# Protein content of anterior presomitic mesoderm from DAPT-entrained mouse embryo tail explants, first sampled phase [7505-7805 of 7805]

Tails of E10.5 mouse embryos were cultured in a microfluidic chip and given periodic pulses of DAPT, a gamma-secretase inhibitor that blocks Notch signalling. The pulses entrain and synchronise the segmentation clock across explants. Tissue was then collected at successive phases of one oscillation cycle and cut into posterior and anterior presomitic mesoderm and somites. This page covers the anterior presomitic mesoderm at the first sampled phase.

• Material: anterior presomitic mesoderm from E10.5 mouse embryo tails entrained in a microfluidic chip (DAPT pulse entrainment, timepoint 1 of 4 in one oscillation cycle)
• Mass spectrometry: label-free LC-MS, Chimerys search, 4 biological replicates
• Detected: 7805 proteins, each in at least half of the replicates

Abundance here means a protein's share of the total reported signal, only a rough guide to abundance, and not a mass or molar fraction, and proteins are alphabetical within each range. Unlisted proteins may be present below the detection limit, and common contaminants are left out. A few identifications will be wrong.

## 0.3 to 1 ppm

| Gene | Protein |
| --- | --- |
| 1700017B05Rik | Uncharacterized protein |
| 2010204K13Rik | CIP7 |
| 2200002D01Rik | RIKEN cDNA 2200002D01 gene |
| Adprm | Manganese-dependent ADP-ribose/CDP-alcohol diphosphatase |
| Aktip | AKT-interacting protein |
| Als2 | Alsin |
| Asxl2 | Asxl2 protein |
| Atp11b | Phospholipid-transporting ATPase |
| Atp23 | Mitochondrial inner membrane protease ATP23 |
| Cadm4 | Cell adhesion molecule 4 |
| Castor2 | Cytosolic arginine sensor for mTORC1 subunit 2 |
| Ccnjl | Cyclin-J-like protein |
| Cfap410 | Cilia- and flagella-associated protein 410 |
| Cgrrf1 | Cell growth regulator with RING finger domain protein 1 |
| Cldn12 | Claudin-12 |
| Cpeb4 | Cytoplasmic polyadenylation element-binding protein 4 |
| Depdc5 | GATOR1 complex protein DEPDC5 |
| E2f3 | Putative uncharacterized protein |
| Efs | Embryonal Fyn-associated substrate |
| Elk3 | ETS domain-containing protein Elk-3 |
| Enpp1 | Ectonucleotide pyrophosphatase/phosphodiesterase 1, isoform CRA_a |
| env | Putative envelope protein |
| Eppk1 | Epiplakin |
| Exoc6 | Exocyst complex component |
| Fam89b | Leucine repeat adapter protein 25 |
| Fat3 | Protocadherin Fat 3 |
| Fdx2 | Ferredoxin-2, mitochondrial |
| Flt1 | Vascular endothelial growth factor receptor 1 |
| Foxn3 | Forkhead box protein N3 |
| Frs2 | Fibroblast growth factor receptor substrate 2 |
| Gapdhs | Glyceraldehyde-3-phosphate dehydrogenase, testis-specific |
| Gm17655 | Predicted gene, 17655 |
| Gucy1a2 | Guanylate cyclase 1, soluble, alpha 2 |
| Hs6st1 | Heparan-sulfate 6-O-sulfotransferase 1 |
| Hspa12a | Heat shock 70 kDa protein 12A |
| Ilrun | Uncharacterized protein C6orf106 homolog |
| Inf2 | Inverted formin-2 |
| Itgb1bp1 | Integrin beta-1-binding protein 1 |
| Itgb3 | Integrin beta-3 |
| Itih5 | Inter-alpha-trypsin inhibitor heavy chain H5 |
| Kalrn | Kalirin |
| Katnbl1 | KATNB1-like protein 1 |
| Kyat1 | Kynurenine--oxoglutarate transaminase 1 |
| Mblac1 | Metallo-beta-lactamase domain-containing protein 1 |
| Mblac2 | Acyl-coenzyme A thioesterase MBLAC2 |
| Mettl15 | 12S rRNA N(4)-cytidine methyltransferase METTL15 |
| Mrnip | MRN complex-interacting protein |
| Mtnap1 | Mitochondrial nucleoid-associated protein 1 |
| Mtss2 | Protein MTSS 2 |
| Mxra7 | Matrix-remodeling-associated protein 7 |
| Myl6b | Myosin light chain 6B |
| Myo19 | Unconventional myosin-XIX |
| Nfatc1 | Nuclear factor of activated T-cells c1 isoform IA-IXL |
| Nfatc2 | Nuclear factor of activated T-cells c2 isoform IB-IIL-VIIa |
| Nkd1 | Protein naked cuticle homolog 1 |
| Nudt17 | m7GpppN-mRNA hydrolase NUDT17 |
| Nudt8 | Mitochondrial coenzyme A diphosphatase NUDT8 |
| P3h2 | Prolyl 3-hydroxylase 2 |
| Pcgf5 | Polycomb group RING finger protein 5 |
| Pde9a | High affinity cGMP-specific 3',5'-cyclic phosphodiesterase 9A |
| Pkp3 | Plakophilin-3 |
| Prrx2 | Paired mesoderm homeobox protein 2 |
| Q8VE95 | UPF0598 protein C8orf82 homolog |
| Rbak | RB-associated KRAB zinc finger protein |
| Retreg2 | Reticulophagy regulator 2 |
| Rnf4 | Putative uncharacterized protein |
| Rps6kc1 | Ribosomal protein S6 kinase delta-1 |
| Sclt1 | Sodium channel and clathrin linker 1 |
| Sh3rf1 | E3 ubiquitin-protein ligase SH3RF1 |
| Skap2 | Src kinase-associated phosphoprotein 2 |
| Slc20a1 | Sodium-dependent phosphate transporter 1 |
| Slc9a1 | Sodium/hydrogen exchanger 1 |
| Snx19 | Sorting nexin-19 |
| Sox11 | Transcription factor SOX-11 |
| Sox6 | Transcription factor SOX-6 |
| Spg11 | Spatacsin |
| Spidr | DNA repair-scaffolding protein |
| Sqor | Putative uncharacterized protein |
| Ssc5d | Soluble scavenger receptor cysteine-rich domain-containing protein SSC5D |
| Stard4 | Putative uncharacterized protein |
| Stx16 | Syntaxin-16 |
| Susd5 | Sushi domain containing 5 |
| Tceal1 | Transcription elongation factor A protein-like 1 |
| Tecpr1 | Tectonin beta-propeller repeat-containing protein 1 |
| Tgfbrap1 | Transforming growth factor-beta receptor-associated protein 1 |
| Tmem151b | Transmembrane protein 151B |
| Tmem181b-ps | Predicted gene, 547127 |
| Tmem185b | Transmembrane protein 185B |
| Tp53inp2 | Tumor protein p53-inducible nuclear protein 2 |
| Trappc10 | Trafficking protein particle complex subunit 10 |
| Trappc14 | Trafficking protein particle complex subunit 14 |
| Tspan9 | Tetraspanin-9 |
| Tspyl5 | Testis-specific Y-encoded-like protein 5 |
| Ube3b | Ubiquitin-protein ligase E3B |
| Uggt2 | UDP-glucose glycoprotein glucosyltransferase 2 |
| Vamp2 | Vesicle-associated membrane protein 2 |
| Vma21 | Vacuolar ATPase assembly integral membrane protein Vma21 |
| Wnt5b | Protein Wnt |
| Zfp180 | Zinc finger protein 180 |
| Zfp467 | Zinc finger protein 467 |
| Zfp7 | Zinc finger protein 7 |
| Znf276 | Zinc finger protein 276 |
| Znf8 | Zinc finger protein 8 |
| Znrf1 | E3 ubiquitin-protein ligase ZNRF1 |

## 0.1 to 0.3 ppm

| Gene | Protein name |
| --- | --- |
| 3110040N11Rik | Uncharacterized protein |
| 6720473M11Rik | Beta-retroviral matrix protein domain-containing protein |
| A630089N07Rik | MCG4790, isoform CRA_e |
| Acss1 | Acetyl-coenzyme A synthetase |
| Acvr2a | Activin receptor type-2A |
| Adgrl3 | Adhesion G protein-coupled receptor L3 |
| Agpat3 | Putative uncharacterized protein |
| Alkbh1 | Nucleic acid dioxygenase ALKBH1 |
| Amer1 | APC membrane recruitment protein 1 |
| Antkmt | Adenine nucleotide translocase lysine N-methyltransferase |
| Ap1m2 | AP-1 complex subunit mu-2 |
| Ap5z1 | AP-5 complex subunit zeta-1 |
| Arhgap26 | Rho GTPase-activating protein 26 |
| Arhgap29 | Rho GTPase-activating protein 29 |
| Armc5 | Armadillo repeat-containing protein 5 |
| Asap3 | Arf-GAP with SH3 domain, ANK repeat and PH domain-containing protein 3 |
| Atg16l2 | Protein Atg16l2 |
| AU041133 | Expressed sequence AU041133 |
| Bbs1 | BBSome complex member BBS1 |
| Bloc1s6 | Biogenesis of lysosome-related organelles complex 1 subunit 6 |
| Brca2 | Breast cancer type 2 susceptibility protein homolog |
| Cacnb3 | Voltage-dependent L-type calcium channel subunit beta-3 |
| Ccdc112 | Coiled-coil domain-containing protein 112 |
| Ccdc66 | Coiled-coil domain-containing protein 66 |
| Cdca4 | Cell division cycle-associated protein 4 |
| Cdk16 | PCTAIRE-motif protein kinase 1 |
| Cenpn | Centromere protein N |
| Cep164 | Centrosomal protein of 164 kDa |
| Cep70 | Centrosomal protein of 70 kDa |
| Cers4 | Ceramide synthase 4 |
| Cfap298 | Cilia- and flagella-associated protein 298 |
| Chst12 | Carbohydrate sulfotransferase 12 |
| Ckm | Creatine kinase M-type |
| Clcn6 | Chloride channel protein |
| Clic6 | Chloride intracellular channel protein 6 |
| Cntfr | CNTF receptor alpha subunit |
| Cntn2 | Putative uncharacterized protein |
| Col11a1 | Collagen alpha-1(XI) chain |
| Crtc3 | CREB-regulated transcription coactivator 3 |
| Ctdsp2 | Carboxy-terminal domain RNA polymerase II polypeptide A small phosphatase 2 |
| Daglb | Diacylglycerol lipase-beta |
| Dcaf15 | DDB1- and CUL4-associated factor 15 |
| Ddhd2 | Triacylglycerol hydrolase DDHD2 |
| Decr2 | Putative uncharacterized protein |
| Dhdh | Dhdh protein |
| Dlc1 | Rho GTPase-activating protein 7 |
| Dmrt2 | Doublesex- and mab-3-related transcription factor 2 |
| Dnajb14 | DnaJ homolog subfamily B member 14 |
| Dnase2a | Deoxyribonuclease II alpha |
| Dot1l | Histone-lysine N-methyltransferase, H3 lysine-79 specific |
| Dtnb | Dystrobrevin beta |
| E2f6 | Transcription factor E2F6 |
| E2f7 | Transcription factor E2F7 |
| Elovl2 | Very long chain fatty acid elongase 2 |
| Eng | Endoglin |
| Entpd6 | Ectonucleoside triphosphate diphosphohydrolase 6 |
| Epha7 | Ephrin type-A receptor 7 |
| Erg | Transcriptional regulator ERG |
| Fam110d | Protein FAM110D |
| Fancb | Fanconi anemia group B protein homolog |
| Fem1aa | Protein fem-1 homolog A-A |
| Fhit | Bis(5'-adenosyl)-triphosphatase |
| Fzd6 | Frizzled-6 |
| G2e3 | G2/M phase-specific E3 ubiquitin-protein ligase |
| Ggcx | Gamma-glutamyl carboxylase |
| Gjc1 | Gap junction gamma-1 protein |
| Gm14124 | Zinc finger protein 1005 |
| Gna12 | Guanine nucleotide-binding protein subunit alpha-12 |
| Gramd1a | Protein Aster-A |
| Gzmk | Granzyme K |
| H2bc22 | Core Histone H2A/H2B/H3 domain-containing protein |
| Haspin | Germ cell-specific gene 2 |
| Hdx | Highly divergent homeobox |
| Herpud1 | MKIAA0025 protein |
| Hlcs | Biotin--protein ligase |
| Igdcc3 | Immunoglobulin superfamily DCC subclass member 3 |
| Inpp4b | Type II inositol 3,4-bisphosphate 4-phosphatase |
| Ism1 | Isthmin-1 |
| Itgb8 | Integrin beta-8 |
| Klhdc10 | Kelch domain-containing protein 10 |
| Lmbrd2 | G-protein coupled receptor-associated protein LMBRD2 |
| Lpin1 | Phosphatidate phosphatase LPIN1 |
| Lrig2 | Leucine-rich repeats and immunoglobulin-like domains protein 2 |
| Lrrc75a | Leucine-rich repeat-containing protein 75A |
| Lyrm7 | LYR motif containing 7 |
| Mageh1 | Melanoma-associated antigen H1 |
| Map2k5 | Dual specificity mitogen-activated protein kinase kinase 5 |
| Mapk13 | Mitogen-activated protein kinase |
| Marchf7 | E3 ubiquitin-protein ligase MARCHF7 |
| Mcm9 | DNA helicase MCM9 |
| Mllt6 | Myeloid/lymphoid or mixed-lineage leukemia |
| Mpeg1 | Macrophage-expressed gene 1 protein |
| Mpzl2 | Epithelial V-like antigen 1 |
| Mus81 | Structure-specific endonuclease subunit MUS81 |
| Mvp | Major vault protein |
| Myct1 | Myc target protein 1 |
| Nectin4 | Nectin-4 |
| Nefm | Neurofilament 3, medium |
| Nos3 | Nitric oxide synthase 3 |
| Nrk | Nik-related protein kinase |
| Nt5e | 5' nucleotidase, ecto |
| Oscp1 | Organic solute carrier protein 1 isoform |
| Oxsm | 3-oxoacyl-[acyl-carrier-protein] synthase, mitochondrial |
| Pacc1 | Putative uncharacterized protein |
| Pex3 | Putative uncharacterized protein |
| Pfkfb4 | 6-phosphofructo-2-kinase/fructose-2,6-bisphosphatase 4 |
| Phospho2 | Pyridoxal phosphate phosphatase PHOSPHO2 |
| Pi4k2b | Phosphatidylinositol 4-kinase type 2-beta |
| Plcb4 | Phosphoinositide phospholipase C |
| Plekha8 | Pleckstrin homology domain-containing family A member 8 |
| Plekhm1 | Pleckstrin homology domain-containing family M member 1 |
| Pmm1 | Phosphomannomutase 1 |
| Ppm1k | Protein phosphatase 1K (PP2C domain containing) |
| Ppp1r14a | Protein phosphatase 1 regulatory subunit 14A |
| Ppp1r9a | Protein phosphatase 1, regulatory (inhibitor) subunit 9A |
| Praf2 | PRA1 family protein 2 |
| Prelid1 | PRELI domain-containing protein 1, mitochondrial |
| Psmb10 | Proteasome subunit beta type-10 |
| Q3TTL0 | Uncharacterized protein C3orf38 homolog |
| Q922F6 | Uncharacterized protein |
| Rabgap1l | Rab GTPase-activating protein 1-like |
| Rac2 | Ras-related C3 botulinum toxin substrate 2 |
| Rad51b | DNA repair protein RAD51 homolog 2 |
| Rad54l | DNA repair and recombination protein RAD54-like |
| Rassf7 | Ras association domain-containing protein 7 |
| Rbbp8 | DNA endonuclease RBBP8 |
| Rbp4 | Retinol-binding protein 4 |
| Ric1 | RAB6A-GEF complex partner protein 1 |
| Rmdn2 | Regulator of microtubule dynamics protein 2 |
| Rnf123 | E3 ubiquitin-protein ligase RNF123 |
| Rnf128 | E3 ubiquitin-protein ligase RNF128 |
| Rnf41 | E3 ubiquitin-protein ligase NRDP1 |
| Rufy2 | RUN and FYVE domain-containing protein 2 |
| Senp5 | Sentrin-specific protease 5 |
| Serpina3k | Serine (or cysteine) peptidase inhibitor, clade A, member 3K |
| Six1 | Putative uncharacterized protein |
| Slc11a2 | Natural resistance-associated macrophage protein 2 |
| Slc7a3 | Cationic amino acid transporter 3 |
| Slc9a8 | Sodium/hydrogen exchanger 8 |
| Sppl3 | Signal peptide peptidase 3 |
| Srf | Serum response factor |
| Srp54c | Signal recognition particle 54 kDa protein |
| Ssh2 | Protein phosphatase Slingshot homolog 2 |
| Stat6 | Signal transducer and transcription activator 6 |
| Stk11ip | Serine/threonine-protein kinase 11-interacting protein |
| Tcp11l1 | T-complex protein 11-like protein 1 |
| Tet3 | Methylcytosine dioxygenase TET3 |
| Tfap2c | Transcription factor AP-2 gamma |
| Tgif2 | Homeobox protein TGIF2 |
| Timp1 | Metalloproteinase inhibitor 1 |
| Tmed8 | Tmed8 protein |
| Tmod2 | Tropomodulin-2 |
| Tnfrsf10b | Tumor necrosis factor receptor superfamily member 10B |
| Tnk2 | Activated CDC42 kinase 1 |
| Tnrc18 | Trinucleotide repeat-containing gene 18 protein |
| Tpk1 | Thiamine pyrophosphokinase 1 |
| Tpst2 | Protein-tyrosine sulfotransferase 2 |
| Trerf1 | Transcriptional-regulating factor 1 |
| Troap | Tastin |
| Trpm7 | Transient receptor potential cation channel, subfamily M, member 7 |
| Tusc2 | Tumor suppressor candidate 2 |
| Uba7 | Ubiquitin-like modifier-activating enzyme 7 |
| Ubn1 | Ubinuclein-1 |
| Ubox5 | Putative uncharacterized protein |
| Ulk3 | Serine/threonine-protein kinase ULK3 |
| Usp32 | Ubiquitin carboxyl-terminal hydrolase 32 |
| Vash2 | Tubulinyl-Tyr carboxypeptidase 2 |
| Vwf | von Willebrand factor |
| Whr1 | Winged helix repair factor 1 |
| Wrap73 | WD repeat-containing protein WRAP73 |
| Yod1 | Ubiquitin thioesterase OTU1 |
| Zbtb17 | Zinc finger and BTB domain containing 17 |
| Zfp185 | Zinc finger protein 185 |
| Zfp236 | Zinc finger protein 236 |
| Zfp267 | DNA segment, Chr 3, ERATO Doi 254,-expressed |
| Zfp868 | Zinc finger protein 868 |
| Zfp932 | Zinc finger protein 932 |
| Zfp948 | Zinc finger protein 948 |
| Zic5 | Zinc finger protein ZIC 5 |
| Znf496 | Zinc finger protein 496 |
| Znf579 | Zinc finger protein 579 |
| Znf710 | Zinc finger protein 710 |
| Znfx1 | NFX1-type zinc finger-containing protein 1 |
| Zranb3 | DNA annealing helicase and endonuclease ZRANB3 |
| Zscan2 | Zinc finger and SCAN domain-containing protein 2 |

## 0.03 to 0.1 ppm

| Gene name | Protein name |
| --- | --- |
| Ablim1 | Actin-binding LIM protein 1 |
| Atg9a | Autophagy-related protein 9 |
| Bgn | Biglycan |
| Dact3 | Dapper homolog 3 |
| Plekha2 | Pleckstrin homology domain-containing family A member 2 |
| Rogdi | Protein rogdi homolog |
| Scube1 | Signal peptide, CUB and EGF-like domain-containing protein 1 |
| Sec11c | Signal peptidase complex catalytic subunit SEC11C |
| Slc25a19 | Solute carrier family 25 (Mitochondrial thiamine pyrophosphate carrier), member 19 |
| Tdrd7 | Tudor domain-containing protein 7 |
| Zfp955b | Zinc finger protein 955B |
| Zik1 | Zinc finger protein interacting with ribonucleoprotein K |